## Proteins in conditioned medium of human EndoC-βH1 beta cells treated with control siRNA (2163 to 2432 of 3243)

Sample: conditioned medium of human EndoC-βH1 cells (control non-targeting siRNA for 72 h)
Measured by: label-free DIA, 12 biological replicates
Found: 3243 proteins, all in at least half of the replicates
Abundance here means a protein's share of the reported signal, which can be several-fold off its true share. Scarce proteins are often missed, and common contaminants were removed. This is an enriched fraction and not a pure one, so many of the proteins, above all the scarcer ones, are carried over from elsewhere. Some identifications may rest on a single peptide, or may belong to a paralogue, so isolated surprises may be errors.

| rank | symbol | protein | abundance (ppm) | found in | annotated in |
| --- | --- | --- | --- | --- | --- |
| 2163 | ATRN | Attractin | 45 | 12/12 | cell membrane and secreted |
| 2164 | S100A8 | Protein S100-A8 | 45 | 12/12 | secreted and cytoplasm |
| 2165 | OCRL | Inositol polyphosphate 5-phosphatase OCRL | 44 | 12/12 | cytoplasmic vesicle and phagosome membrane |
| 2166 | SERPINA5 | Plasma serine protease inhibitor | 44 | 12/12 | secreted and extracellular space |
| 2167 | PHLDB2 | Pleckstrin homology-like domain family B member 2 | 44 | 12/12 | cytoplasm and cell cortex |
| 2168 | PI4K2A | Phosphatidylinositol 4-kinase type 2-alpha | 44 | 12/12 | Golgi and membrane raft |
| 2169 | BCL7A | B-cell CLL/lymphoma 7 protein family member A | 44 | 11/12 |  |
| 2170 | UTRN | Utrophin | 44 | 11/12 | postsynaptic cell membrane and cytoplasm |
| 2171 | RAB1A | Ras-related protein Rab-1A | 44 | 12/12 | Golgi and endoplasmic reticulum |
| 2172 | NRAS | GTPase NRas | 44 | 12/12 | cell membrane and Golgi |
| 2173 | SNX1 | Sorting nexin-1 | 44 | 12/12 | endosome membrane and Golgi |
| 2174 | SMU1 | WD40 repeat-containing protein SMU1 | 44 | 12/12 | cytoplasm and nucleus |
| 2175 | TRIP4 | Activating signal cointegrator 1 | 44 | 12/12 | nucleus and cytoplasm |
| 2176 | UNG | Uracil-DNA glycosylase | 44 | 10/12 | mitochondrion and nucleus |
| 2177 | SIN3A | Paired amphipathic helix protein Sin3a | 44 | 12/12 | nucleus and nucleolus |
| 2178 | AGA | N(4)-(beta-N-acetylglucosaminyl)-L-asparaginase | 44 | 12/12 | lysosome |
| 2179 | OCLN | Occludin | 44 | 12/12 | cell membrane and cell junction |
| 2180 | BRD4 | Bromodomain-containing protein 4 | 44 | 12/12 | nucleus and chromosome |
| 2181 | FAM3B | Protein FAM3B | 44 | 12/12 | secreted |
| 2182 | CNOT4 | CCR4-NOT transcription complex subunit 4 | 44 | 11/12 | cytoplasm and nucleus |
| 2183 | BCAM | Basal cell adhesion molecule | 44 | 12/12 | cell membrane |
| 2184 | CUL2 | Cullin-2 | 44 | 12/12 | nucleus |
| 2185 | SEPTIN3 | Neuronal-specific septin-3 | 44 | 12/12 | cytoplasm and cytoskeleton |
| 2186 | AP3D1 | AP-3 complex subunit delta-1 | 43 | 12/12 | cytoplasm and Golgi |
| 2187 | NLN | Neurolysin, mitochondrial | 43 | 12/12 | mitochondrion and cytoplasm |
| 2188 | CCDC22 | Coiled-coil domain-containing protein 22 | 43 | 12/12 | endosome and cytoplasm |
| 2189 | LAMA5 | Laminin subunit alpha-5 | 43 | 12/12 | secreted and extracellular space |
| 2190 | SKIC8 | Superkiller complex protein 8 | 43 | 12/12 | nucleus and cytoplasm |
| 2191 | TBC1D13 | TBC1 domain family member 13 | 43 | 12/12 | membrane and cytoplasm |
| 2192 | CHERP | Calcium homeostasis endoplasmic reticulum protein | 43 | 12/12 | cytoplasm and perinuclear region |
| 2193 | PDE12 | 2',5'-phosphodiesterase 12 | 43 | 12/12 | mitochondrion |
| 2194 | UBQLN2 | Ubiquilin-2 | 43 | 12/12 | cytoplasm and nucleus |
| 2195 | CDK7 | Cyclin-dependent kinase 7 | 43 | 12/12 | nucleus and cytoplasm |
| 2196 | VPS25 | Vacuolar protein-sorting-associated protein 25 | 43 | 12/12 | cytoplasm and endosome membrane |
| 2197 | SUGP1 | SURP and G-patch domain-containing protein 1 | 43 | 12/12 | nucleus |
| 2198 | CDK1 | Cyclin-dependent kinase 1 | 43 | 12/12 | nucleus and cytoplasm |
| 2199 | SF3B5 | Splicing factor 3B subunit 5 | 43 | 12/12 | nucleus |
| 2200 | DHX38 | Pre-mRNA-splicing factor ATP-dependent RNA helicase PRP16 | 43 | 12/12 | nucleus |
| 2201 | PDE5A | cGMP-specific 3',5'-cyclic phosphodiesterase | 43 | 12/12 |  |
| 2202 | BCR | Breakpoint cluster region protein | 43 | 12/12 | postsynaptic density and cell projection |
| 2203 | GARS1 | Glycine--tRNA ligase | 43 | 12/12 | cytoplasm and cell projection |
| 2204 | ATP2B1 | Plasma membrane calcium-transporting ATPase 1 | 43 | 12/12 | cell membrane and basolateral cell membrane |
| 2205 | COA4 | Cytochrome c oxidase assembly factor 4 homolog, mitochondrial | 43 | 12/12 | mitochondrion |
| 2206 | TUFM | Elongation factor Tu, mitochondrial | 43 | 12/12 | mitochondrion |
| 2207 | RUFY1 | RUN and FYVE domain-containing protein 1 | 43 | 12/12 | early endosome membrane |
| 2208 | P4HTM | Transmembrane prolyl 4-hydroxylase | 43 | 12/12 | endoplasmic reticulum |
| 2209 | CPQ | Carboxypeptidase Q | 43 | 12/12 | endoplasmic reticulum and Golgi |
| 2210 | GEMIN8 | Gem-associated protein 8 | 43 | 12/12 | nucleus and gem |
| 2211 | SH3BP5L | SH3 domain-binding protein 5-like | 42 | 11/12 |  |
| 2212 | RPS17 | Small ribosomal subunit protein eS17 | 42 | 12/12 | cytoplasm and nucleus |
| 2213 | KDF1 | Keratinocyte differentiation factor 1 | 42 | 12/12 | cytoplasm and cell junction |
| 2214 | RPL18A | Large ribosomal subunit protein eL20 | 42 | 12/12 | cytoplasm |
| 2215 | TOM1 | Target of Myb1 membrane trafficking protein | 42 | 12/12 | cytoplasm and endosome membrane |
| 2216 | LYSMD2 | LysM and putative peptidoglycan-binding domain-containing protein 2 | 42 | 12/12 |  |
| 2217 | CHLSN | Protein cholesin | 42 | 11/12 | secreted |
| 2218 | DCP1A | mRNA-decapping enzyme 1A | 42 | 12/12 | cytoplasm and p-body |
| 2219 | LIPC | Hepatic triacylglycerol lipase | 42 | 12/12 | secreted |
| 2220 | QSOX2 | Sulfhydryl oxidase 2 | 42 | 12/12 | membrane and secreted |
| 2221 | DCTN4 | Dynactin subunit 4 | 42 | 12/12 | cytoplasm and cytoskeleton |
| 2222 | CTPS1 | CTP synthase 1 | 42 | 12/12 | cytoplasm and cytosol |
| 2223 | GDAP1L1 | Ganglioside-induced differentiation-associated protein 1-like 1 | 42 | 12/12 |  |
| 2224 | PROS1 | Vitamin K-dependent protein S | 42 | 12/12 | secreted |
| 2225 | SNX5 | Sorting nexin-5 | 42 | 12/12 | endosome and early endosome |
| 2226 | SHISA5 | Protein shisa-5 | 42 | 12/12 | endoplasmic reticulum and nucleus |
| 2227 | SLC4A1AP | Kanadaptin | 42 | 12/12 | nucleus and cytoplasm |
| 2228 | MPI | Mannose-6-phosphate isomerase | 42 | 12/12 | cytoplasm |
| 2229 | STMN3 | Stathmin-3 | 42 | 12/12 | Golgi and cell projection |
| 2230 | STX8 | Syntaxin-8 | 42 | 12/12 | membrane |
| 2231 | CHKA | Choline kinase alpha | 42 | 12/12 | cytoplasm and cytosol |
| 2232 | RWDD4 | RWD domain-containing protein 4 | 42 | 12/12 |  |
| 2233 | ALDH16A1 | Aldehyde dehydrogenase family 16 member A1 | 42 | 12/12 |  |
| 2234 | SNRNP40 | U5 small nuclear ribonucleoprotein 40 kDa protein | 41 | 12/12 | nucleus |
| 2235 | CSDE1 | Cold shock domain-containing protein E1 | 41 | 12/12 | cytoplasm and stress granule |
| 2236 | PGM5 | Phosphoglucomutase-like protein 5 | 41 | 12/12 | cell junction and adherens junction |
| 2237 | RPS5 | Small ribosomal subunit protein uS7 | 41 | 12/12 | cytoplasm and nucleus |
| 2238 | OXCT1 | Succinyl-CoA:3-ketoacid coenzyme A transferase 1, mitochondrial | 41 | 12/12 | mitochondrion |
| 2239 | CKS1B | Cyclin-dependent kinases regulatory subunit 1 | 41 | 12/12 |  |
| 2240 | ZSCAN18 | Zinc finger and SCAN domain-containing protein 18 | 41 | 12/12 | nucleus |
| 2241 | BMP1 | Bone morphogenetic protein 1 | 41 | 12/12 | Golgi and secreted |
| 2242 | ASAP1 | Arf-GAP with SH3 domain, ANK repeat and PH domain-containing protein 1 | 41 | 12/12 | cytoplasm and membrane |
| 2243 | PRPF8 | Pre-mRNA-processing-splicing factor 8 | 41 | 12/12 | nucleus |
| 2244 | ZC3H15 | Zinc finger CCCH domain-containing protein 15 | 41 | 12/12 | cytoplasm and nucleus |
| 2245 | WDR12 | Ribosome biogenesis protein WDR12 | 41 | 12/12 | nucleus and nucleolus |
| 2246 | MAN1C1 | Mannosyl-oligosaccharide 1,2-alpha-mannosidase IC | 41 | 12/12 | Golgi |
| 2247 | GOLGB1 | Golgin subfamily B member 1 | 41 | 12/12 | Golgi |
| 2248 | ATP6V0A1 | V-type proton ATPase 116 kDa subunit a 1 | 41 | 12/12 | cytoplasmic vesicle and clathrin-coated vesicle membrane |
| 2249 | GMPPA | Mannose-1-phosphate guanylyltransferase regulatory subunit alpha | 41 | 11/12 | cytoplasm |
| 2250 | PAK4 | Serine/threonine-protein kinase PAK 4 | 41 | 12/12 | cytoplasm |
| 2251 | RTF1 | RNA polymerase-associated protein RTF1 homolog | 41 | 12/12 | nucleus and nucleoplasm |
| 2252 | FARP1 | FERM, ARHGEF and pleckstrin domain-containing protein 1 | 41 | 12/12 | cell membrane and synapse |
| 2253 | RELCH | RAB11-binding protein RELCH | 41 | 12/12 | recycling endosome and Golgi |
| 2254 | C5orf24 | UPF0461 protein C5orf24 | 41 | 12/12 |  |
| 2255 | SMARCAD1 | SWI/SNF-related matrix-associated actin-dependent regulator of chromatin subfamily A containing DEAD/H box 1 | 41 | 12/12 | nucleus and chromosome |
| 2256 | SELENOH | Selenoprotein H | 40 | 12/12 |  |
| 2257 | EDARADD | Ectodysplasin-A receptor-associated adapter protein | 40 | 12/12 | cytoplasm |
| 2258 | CCNK | Cyclin-K | 40 | 12/12 | nucleus |
| 2259 | PPA2 | Inorganic pyrophosphatase 2, mitochondrial | 40 | 12/12 | mitochondrion |
| 2260 | BID | BH3-interacting domain death agonist | 40 | 12/12 | cytoplasm and mitochondrion |
| 2261 | SMAP2 | Stromal membrane-associated protein 2 | 40 | 12/12 | cytoplasm |
| 2262 | UBTD2 | Ubiquitin domain-containing protein 2 | 40 | 12/12 | cytoplasm |
| 2263 | ST6GAL1 | Beta-galactoside alpha-2,6-sialyltransferase 1 | 40 | 12/12 | Golgi and secreted |
| 2264 | PSMD14 | 26S proteasome non-ATPase regulatory subunit 14 | 40 | 12/12 |  |
| 2265 | NEDD4 | E3 ubiquitin-protein ligase NEDD4 | 40 | 12/12 | cytoplasm and nucleus |
| 2266 | PFKM | ATP-dependent 6-phosphofructokinase, muscle type | 40 | 12/12 | cytoplasm |
| 2267 | STXBP5 | Syntaxin-binding protein 5 | 40 | 12/12 | cytoplasm and cell membrane |
| 2268 | AGO1 | Protein argonaute-1 | 40 | 12/12 | cytoplasm and p-body |
| 2269 | STC2 | Stanniocalcin-2 | 40 | 12/12 | secreted |
| 2270 | FURIN | Furin | 40 | 12/12 | Golgi and cell membrane |
| 2271 | CDS2 | Phosphatidate cytidylyltransferase 2 | 40 | 12/12 | endoplasmic reticulum |
| 2272 | ZNF830 | Zinc finger protein 830 | 40 | 12/12 | nucleus and chromosome |
| 2273 | CHST10 | Carbohydrate sulfotransferase 10 | 40 | 12/12 | Golgi |
| 2274 | CIC | Protein capicua homolog | 40 | 12/12 | nucleus |
| 2275 | ZNF148 | Zinc finger protein 148 | 40 | 12/12 | nucleus |
| 2276 | MCM5 | DNA replication licensing factor MCM5 | 40 | 12/12 | nucleus and chromosome |
| 2277 | THOC2 | THO complex subunit 2 | 40 | 12/12 | nucleus and cytoplasm |
| 2278 | BOLA1 | BolA-like protein 1 | 39 | 12/12 | mitochondrion |
| 2279 | CUL5 | Cullin-5 | 39 | 12/12 | nucleus |
| 2280 | LACTB2 | Endoribonuclease LACTB2 | 39 | 12/12 | mitochondrion |
| 2281 | CDKN1C | Cyclin-dependent kinase inhibitor 1C | 39 | 12/12 | nucleus |
| 2282 | UBE2Z | Ubiquitin-conjugating enzyme E2 Z | 39 | 12/12 | cytoplasm and nucleus |
| 2283 | RRM2B | Ribonucleoside-diphosphate reductase subunit M2 B | 39 | 12/12 | cytoplasm and nucleus |
| 2284 | REG4 | Regenerating islet-derived protein 4 | 39 | 12/12 | secreted |
| 2285 | TMF1 | TATA element modulatory factor | 39 | 12/12 | cytoplasm and nucleus |
| 2286 | COPS7A | COP9 signalosome complex subunit 7a | 39 | 12/12 | cytoplasm and nucleus |
| 2287 | GALE | UDP-glucose 4-epimerase | 39 | 11/12 |  |
| 2288 | PHC2 | Polyhomeotic-like protein 2 | 39 | 12/12 | nucleus |
| 2289 | EP300/CREBBP | Histone acetyltransferase p300 | 39 | 11/12 | cytoplasm and nucleus |
| 2290 | CARMIL1 | F-actin-uncapping protein LRRC16A | 39 | 12/12 | cytoplasm and cytoskeleton |
| 2291 | FLII | Protein flightless-1 homolog | 39 | 12/12 | nucleus and cytoplasm |
| 2292 | TNPO2 | Transportin-2 | 39 | 12/12 | cytoplasm and nucleus |
| 2293 | SIAE | Sialate O-acetylesterase | 39 | 12/12 | lysosome and cytoplasm |
| 2294 | HLA-B | HLA class I histocompatibility antigen, B alpha chain | 39 | 12/12 | cell membrane and endoplasmic reticulum |
| 2295 | RC3H1/RC3H2 | Roquin-1 | 39 | 12/12 | cytoplasm and p-body |
| 2296 | MAVS | Mitochondrial antiviral-signaling protein | 39 | 12/12 | mitochondrion and peroxisome |
| 2297 | CFAP36 | Cilia- and flagella-associated protein 36 | 39 | 11/12 | nucleus and cytoplasm |
| 2298 | NRDC | Nardilysin | 39 | 12/12 | mitochondrion and cell projection |
| 2299 | MGAT5 | Alpha-1,6-mannosylglycoprotein 6-beta-N-acetylglucosaminyltransferase A | 39 | 12/12 | Golgi and secreted |
| 2300 | OLFM1 | Noelin | 39 | 12/12 | secreted and synapse |
| 2301 | GALNT18 | Polypeptide N-acetylgalactosaminyltransferase 18 | 39 | 11/12 | Golgi |
| 2302 | MAPRE2 | Microtubule-associated protein RP/EB family member 2 | 39 | 12/12 | cytoplasm and cytoskeleton |
| 2303 | HYI | Putative hydroxypyruvate isomerase | 39 | 12/12 |  |
| 2304 | SRA1 | Steroid receptor RNA activator 1 | 39 | 12/12 | nucleus and cytoplasm |
| 2305 | NPDC1 | Neural proliferation differentiation and control protein 1 | 39 | 12/12 | membrane |
| 2306 | SETX | Probable helicase senataxin | 39 | 12/12 | nucleus and nucleoplasm |
| 2307 | CRYM | Ketimine reductase mu-crystallin | 39 | 12/12 | cytoplasm |
| 2308 | URI1 | Unconventional prefoldin RPB5 interactor 1 | 39 | 11/12 | nucleus and cytoplasm |
| 2309 | NCBP2 | Nuclear cap-binding protein subunit 2 | 39 | 12/12 | nucleus and cytoplasm |
| 2310 | RBM12B | RNA-binding protein 12B | 39 | 12/12 |  |
| 2311 | PDGFD | Platelet-derived growth factor D | 38 | 12/12 | secreted |
| 2312 | PEX19 | Peroxisomal biogenesis factor 19 | 38 | 12/12 | cytoplasm and peroxisome |
| 2313 | MAN2B2 | Epididymis-specific alpha-mannosidase | 38 | 12/12 | secreted |
| 2314 | MTA2 | Metastasis-associated protein MTA2 | 38 | 12/12 | nucleus |
| 2315 | F7 | Coagulation factor VII | 38 | 12/12 | secreted |
| 2316 | UNC45A | Protein unc-45 homolog A | 38 | 12/12 | cytoplasm and perinuclear region |
| 2317 | CMTR1 | Cap-specific mRNA (nucleoside-2'-O-)-methyltransferase 1 | 38 | 12/12 | nucleus |
| 2318 | CTPS2 | CTP synthase 2 | 38 | 12/12 |  |
| 2319 | NELFE | Negative elongation factor E | 38 | 12/12 | nucleus and chromosome |
| 2320 | RNASEH2A | Ribonuclease H2 subunit A | 38 | 12/12 | nucleus |
| 2321 | ITSN1 | Intersectin-1 | 38 | 12/12 | endomembrane system and synapse |
| 2322 | MEAF6 | Chromatin modification-related protein MEAF6 | 38 | 11/12 | nucleus and nucleolus |
| 2323 | ATXN2 | Ataxin-2 | 38 | 12/12 | cytoplasm |
| 2324 | BCL2L13 | Bcl-2-like protein 13 | 38 | 12/12 | mitochondrion and nucleus |
| 2325 | ACO2 | Aconitate hydratase, mitochondrial | 38 | 12/12 | mitochondrion |
| 2326 | PHIP | PH-interacting protein | 38 | 12/12 | nucleus |
| 2327 | SCAMP1 | Secretory carrier-associated membrane protein 1 | 38 | 12/12 | Golgi and recycling endosome membrane |
| 2328 | BNIP1 | Vesicle transport protein SEC20 | 38 | 12/12 | endoplasmic reticulum and mitochondrion |
| 2329 | ARID1A | AT-rich interactive domain-containing protein 1A | 38 | 12/12 | nucleus |
| 2330 | SNX30 | Sorting nexin-30 | 38 | 11/12 | early endosome membrane |
| 2331 | CDC40 | Pre-mRNA-processing factor 17 | 38 | 12/12 | nucleus |
| 2332 | C9orf78 | Splicing factor C9orf78 | 38 | 12/12 | nucleus and chromosome |
| 2333 | ACOT13 | Acyl-coenzyme A thioesterase 13 | 38 | 12/12 | cytoplasm and cytosol |
| 2334 | CXorf38 | Uncharacterized protein CXorf38 | 38 | 12/12 |  |
| 2335 | ADAM22 | Disintegrin and metalloproteinase domain-containing protein 22 | 38 | 12/12 | cell membrane and cell projection |
| 2336 | HDAC6 | Protein deacetylase HDAC6 | 38 | 12/12 | cytoplasm and cytoskeleton |
| 2337 | RRP15 | RRP15-like protein | 38 | 11/12 |  |
| 2338 | MEIS2 | Homeobox protein Meis2 | 38 | 12/12 | nucleus and cytoplasm |
| 2339 | ARL2BP | ADP-ribosylation factor-like protein 2-binding protein | 38 | 12/12 | cytoplasm and mitochondrion |
| 2340 | OTUD6B | Deubiquitinase OTUD6B | 38 | 12/12 |  |
| 2341 | NDUFS5 | NADH dehydrogenase [ubiquinone] iron-sulfur protein 5 | 38 | 12/12 | mitochondrion |
| 2342 | BLOC1S2 | Biogenesis of lysosome-related organelles complex 1 subunit 2 | 38 | 12/12 | cytoplasm and cytoskeleton |
| 2343 | PHYHIPL | Phytanoyl-CoA hydroxylase-interacting protein-like | 38 | 12/12 |  |
| 2344 | PTPRU | Receptor-type tyrosine-protein phosphatase U | 38 | 12/12 | cell junction and cell membrane |
| 2345 | UCK1 | Uridine-cytidine kinase 1 | 37 | 12/12 |  |
| 2346 | NOP56 | Nucleolar protein 56 | 37 | 12/12 | nucleus and nucleolus |
| 2347 | SRP68 | Signal recognition particle subunit SRP68 | 37 | 12/12 | cytoplasm and nucleus |
| 2348 | ATG12 | Ubiquitin-like protein ATG12 | 37 | 12/12 | cytoplasm and preautophagosomal structure membrane |
| 2349 | CAMLG | Guided entry of tail-anchored proteins factor CAMLG | 37 | 12/12 | endoplasmic reticulum |
| 2350 | TATDN1 | Deoxyribonuclease TATDN1 | 37 | 12/12 | nucleus |
| 2351 | GABPA | GA-binding protein alpha chain | 37 | 12/12 | nucleus |
| 2352 | CFAP20 | Cilia- and flagella-associated protein 20 | 37 | 12/12 | nucleus and cytoplasm |
| 2353 | TPX2 | Targeting protein for Xklp2 | 37 | 12/12 | nucleus and cytoplasm |
| 2354 | STAG1 | Cohesin subunit SA-1 | 37 | 12/12 | nucleus and chromosome |
| 2355 | TFAM | Transcription factor A, mitochondrial | 37 | 12/12 | mitochondrion |
| 2356 | SHMT2 | Serine hydroxymethyltransferase, mitochondrial | 37 | 12/12 | mitochondrion and cytoplasm |
| 2357 | POLR2C | DNA-directed RNA polymerase II subunit RPB3 | 37 | 12/12 | nucleus |
| 2358 | TECR | Very-long-chain enoyl-CoA reductase | 37 | 12/12 | endoplasmic reticulum |
| 2359 | YARS1 | Tyrosine--tRNA ligase, cytoplasmic | 37 | 12/12 | cytoplasm and nucleus |
| 2360 | CSTF1 | Cleavage stimulation factor subunit 1 | 37 | 12/12 | nucleus |
| 2361 | CA11 | Carbonic anhydrase-related protein 11 | 37 | 12/12 | secreted |
| 2362 | EXOSC7 | Exosome complex component RRP42 | 37 | 12/12 | nucleus and nucleolus |
| 2363 | MAP7D2 | MAP7 domain-containing protein 2 | 37 | 12/12 | cytoplasm and cytoskeleton |
| 2364 | HIRIP3 | HIRA-interacting protein 3 | 37 | 12/12 | nucleus |
| 2365 | PRXL2B | Prostamide/prostaglandin F synthase | 37 | 12/12 | cytoplasm and cytosol |
| 2366 | OSBPL8 | Oxysterol-binding protein-related protein 8 | 37 | 12/12 | endoplasmic reticulum and nucleus |
| 2367 | STRN3 | Striatin-3 | 37 | 12/12 | cytoplasm and membrane |
| 2368 | BAG4 | BAG family molecular chaperone regulator 4 | 37 | 12/12 | cytoplasm |
| 2369 | MRE11 | Double-strand break repair protein MRE11 | 37 | 12/12 | nucleus and chromosome |
| 2370 | NSD3 | Histone-lysine N-methyltransferase NSD3 | 37 | 11/12 | nucleus and chromosome |
| 2371 | PCIF1 | mRNA (2'-O-methyladenosine-N(6)-)-methyltransferase | 36 | 11/12 | nucleus |
| 2372 | EHMT2 | Histone-lysine N-methyltransferase EHMT2 | 36 | 12/12 | nucleus and chromosome |
| 2373 | CRTC1 | CREB-regulated transcription coactivator 1 | 36 | 12/12 | cytoplasm and nucleus |
| 2374 | SLC44A1 | Choline transporter-like protein 1 | 36 | 12/12 | cell membrane and mitochondrion |
| 2375 | MFAP4 | Microfibril-associated glycoprotein 4 | 36 | 12/12 | secreted and extracellular space |
| 2376 | C2orf76 | UPF0538 protein C2orf76 | 36 | 12/12 |  |
| 2377 | ZC2HC1A | Zinc finger C2HC domain-containing protein 1A | 36 | 12/12 |  |
| 2378 | GLS | Glutaminase kidney isoform, mitochondrial | 36 | 12/12 | mitochondrion and cytoplasm |
| 2379 | SYTL1 | Synaptotagmin-like protein 1 | 36 | 12/12 | cell membrane |
| 2380 | MFAP1 | Microfibrillar-associated protein 1 | 36 | 12/12 | nucleus |
| 2381 | HNRNPLL | Heterogeneous nuclear ribonucleoprotein L-like | 36 | 12/12 |  |
| 2382 | TMED2 | Transmembrane emp24 domain-containing protein 2 | 36 | 12/12 | cytoplasmic vesicle membrane and cytoplasmic vesicle |
| 2383 | ARPC5L | Actin-related protein 2/3 complex subunit 5-like protein | 36 | 12/12 | cytoplasm and cytoskeleton |
| 2384 | SNF8 | Vacuolar-sorting protein SNF8 | 36 | 11/12 | cytoplasm and endosome membrane |
| 2385 | IRF2BP2 | Interferon regulatory factor 2-binding protein 2 | 36 | 12/12 | cytoplasm and nucleus |
| 2386 | COMMD4 | COMM domain-containing protein 4 | 36 | 12/12 | cytoplasm and nucleus |
| 2387 | MTSS2 | Protein MTSS 2 | 36 | 12/12 | cytoplasm and cell projection |
| 2388 | RNASEH2C | Ribonuclease H2 subunit C | 36 | 12/12 | nucleus |
| 2389 | KDM1A | Lysine-specific histone demethylase 1A | 36 | 12/12 | nucleus and chromosome |
| 2390 | UBA5 | Ubiquitin-like modifier-activating enzyme 5 | 36 | 12/12 | cytoplasm and nucleus |
| 2391 | PMF1 | Polyamine-modulated factor 1 | 36 | 11/12 | nucleus and chromosome |
| 2392 | SLIRP | SRA stem-loop-interacting RNA-binding protein, mitochondrial | 36 | 12/12 | mitochondrion and nucleus |
| 2393 | DBR1 | Lariat debranching enzyme | 36 | 12/12 | nucleus |
| 2394 | PRKAA1 | 5'-AMP-activated protein kinase catalytic subunit alpha-1 | 36 | 12/12 | cytoplasm and nucleus |
| 2395 | MXRA7 | Matrix-remodeling-associated protein 7 | 36 | 12/12 | membrane |
| 2396 | TOR1AIP2 | Torsin-1A-interacting protein 2 | 36 | 12/12 | endoplasmic reticulum and nucleus |
| 2397 | GRPEL1 | GrpE protein homolog 1, mitochondrial | 36 | 12/12 | mitochondrion |
| 2398 | TXNRD2 | Thioredoxin reductase 2, mitochondrial | 35 | 11/12 | mitochondrion |
| 2399 | KLC1 | Kinesin light chain 1 | 35 | 12/12 | cell projection and growth cone |
| 2400 | TOM1L2 | TOM1-like protein 2 | 35 | 12/12 |  |
| 2401 | GNL1 | Guanine nucleotide-binding protein-like 1 | 35 | 11/12 |  |
| 2402 | DCX | Neuronal migration protein doublecortin | 35 | 12/12 | cytoplasm and cell projection |
| 2403 | CSNK1D/CSNK1E | Casein kinase I isoform delta | 35 | 12/12 | cytoplasm and nucleus |
| 2404 | SLC29A1 | Equilibrative nucleoside transporter 1 | 35 | 11/12 | basolateral cell membrane and apical cell membrane |
| 2405 | TMED10 | Transmembrane emp24 domain-containing protein 10 | 35 | 12/12 | endoplasmic reticulum and Golgi |
| 2406 | MBNL2/MBNL1 | Muscleblind-like protein 2 | 35 | 10/12 | nucleus and cytoplasm |
| 2407 | MTA1/MTA3 | Metastasis-associated protein MTA1 | 35 | 12/12 | nucleus and cytoplasm |
| 2408 | IWS1 | Protein IWS1 homolog | 35 | 12/12 | nucleus |
| 2409 | BABAM1 | BRISC and BRCA1-A complex member 1 | 35 | 12/12 | cytoplasm and nucleus |
| 2410 | HS6ST1 | Heparan-sulfate 6-O-sulfotransferase 1 | 35 | 12/12 | membrane |
| 2411 | RANGRF | Ran guanine nucleotide release factor | 35 | 12/12 | nucleus and cytoplasm |
| 2412 | CELSR3 | Cadherin EGF LAG seven-pass G-type receptor 3 | 35 | 12/12 | cell membrane |
| 2413 | HDDC3 | Guanosine-3',5'-bis(diphosphate) 3'-pyrophosphohydrolase MESH1 | 35 | 12/12 |  |
| 2414 | HIBCH | 3-hydroxyisobutyryl-CoA hydrolase, mitochondrial | 35 | 12/12 | mitochondrion |
| 2415 | SYNRG | Synergin gamma | 35 | 12/12 | cytoplasm and Golgi |
| 2416 | AAMP | Angio-associated migratory cell protein | 35 | 12/12 | cell membrane and cytoplasm |
| 2417 | EIF2A | Eukaryotic translation initiation factor 2A | 35 | 12/12 |  |
| 2418 | TFRC | Transferrin receptor protein 1 | 35 | 12/12 | cell membrane and melanosome |
| 2419 | UBA6 | Ubiquitin-like modifier-activating enzyme 6 | 35 | 12/12 |  |
| 2420 | CAT | Catalase | 35 | 12/12 | peroxisome |
| 2421 | FKBP5 | Peptidyl-prolyl cis-trans isomerase FKBP5 | 35 | 12/12 | cytoplasm and nucleus |
| 2422 | FDX2 | Ferredoxin-2, mitochondrial | 35 | 12/12 | mitochondrion |
| 2423 | FAH | Fumarylacetoacetase | 35 | 12/12 |  |
| 2424 | SCARB2 | Lysosome membrane protein 2 | 35 | 12/12 | lysosome |
| 2425 | SDHA | Succinate dehydrogenase [ubiquinone] flavoprotein subunit, mitochondrial | 35 | 12/12 | mitochondrion |
| 2426 | DYNC2H1 | Cytoplasmic dynein 2 heavy chain 1 | 35 | 12/12 | cytoplasm and cytoskeleton |
| 2427 | MDC1 | Mediator of DNA damage checkpoint protein 1 | 35 | 12/12 | nucleus and chromosome |
| 2428 | GGPS1 | Geranylgeranyl pyrophosphate synthase | 34 | 12/12 | cytoplasm and perinuclear region |
| 2429 | RAB11FIP1 | Rab11 family-interacting protein 1 | 34 | 12/12 | recycling endosome and cytoplasmic vesicle |
| 2430 | TMOD2 | Tropomodulin-2 | 34 | 12/12 | cytoplasm and cytoskeleton |
| 2431 | EIF3E | Eukaryotic translation initiation factor 3 subunit E | 34 | 12/12 | cytoplasm and nucleus |
| 2432 | MARS1 | Methionine--tRNA ligase, cytoplasmic | 34 | 12/12 | cytoplasm and cytosol |